Title: Pseudomonas putida PP_1587 (Na+/H+ antiporter)

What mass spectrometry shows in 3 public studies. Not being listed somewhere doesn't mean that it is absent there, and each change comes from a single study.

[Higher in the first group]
  Pseudomonas putida KT2440 wild-type strain cultures | acetate vs glucose as carbon source | quantified only in WT acetate (n=3)
  rhamnolipid-producing Pseudomonas putida JAG1 (KT2440 derivative) cells grown in M9 mineral medium | acetate vs glucose as sole carbon source | 28-fold (n=5)
  genome-reduced Pseudomonas putida KT2440 SEM1.4 cells grown on acetate minimal medium | gacA E197K and fabB L77P double mutant vs parental strain, both grown in 100 mM acetate | 1.8-fold (n=4)